Saccharomyces cerevisiae MGR1, Mitochondrial inner membrane i-AAA protease supercomplex subunit MGR1

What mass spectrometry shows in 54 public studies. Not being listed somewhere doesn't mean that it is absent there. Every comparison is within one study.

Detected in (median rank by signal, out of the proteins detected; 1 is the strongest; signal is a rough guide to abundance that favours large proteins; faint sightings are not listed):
- colonies [no. 720 of 2500 (1 study)]
- meiotic cells [no. 1600 of 2600 (1 study)]
- cultured cells [no. 2000 of 3800 (40 studies, middle half 1800 to 2200)]

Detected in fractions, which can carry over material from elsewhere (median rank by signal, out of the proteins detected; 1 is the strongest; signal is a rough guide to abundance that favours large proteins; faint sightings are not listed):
- cultured cells, insoluble fraction [no. 220 of 2800 (1 study)]
- cultured cells, vacuolar membrane [no. 450 of 2600 (1 study)]
- cultured cells, mitochondria [no. 530 of 2700 (6 studies, 140 to 750)]
- cultured cells, carbonate-washed membranes [no. 660 of 2900 (1 study)]
- cultured cells, nucleus [no. 910 of 3400 (2 studies, 870 to 950)]

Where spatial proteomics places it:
- mitochondrion [yeast cells]

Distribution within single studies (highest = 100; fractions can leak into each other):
- fractions of cultured cells: carbonate-washed membranes 100, ER membranes, Rtn1 immunoisolation 78, crude membranes 41, whole 31
- fractions of cultured cells: 3,000 g pellet 100, 1,000 g pellet 73, 6,000 g pellet 26

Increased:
- ethanol vs glucose as carbon source, wild type [Saccharomyces cerevisiae cells]: 1.5× (n=4)

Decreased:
- nitrogen limitation (C/N 30) vs carbon limitation [Saccharomyces cerevisiae chemostat cultures at dilution rate 0.2 per hour]: 1.3× (n=2)
- nitrogen limitation (C/N 50) vs carbon limitation [Saccharomyces cerevisiae chemostat cultures at dilution rate 0.2 per hour]: 1.4× (n=2)
- desiccated and rehydrated soluble fraction vs total lysate [clarified lysate of Saccharomyces cerevisiae BY4742 cells from log-phase culture]: 2.1× (n=3)

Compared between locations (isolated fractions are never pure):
- Elo3-isolated ER membranes vs whole cell lysate [Saccharomyces cerevisiae cells expressing Elo3 bait grown in SCD complete medium]: 3.8× higher (n=3)
- Rtn1-isolated ER membranes vs whole cell lysate [Saccharomyces cerevisiae cells expressing Rtn1 bait grown in SCD complete medium]: 3.8× higher (n=3)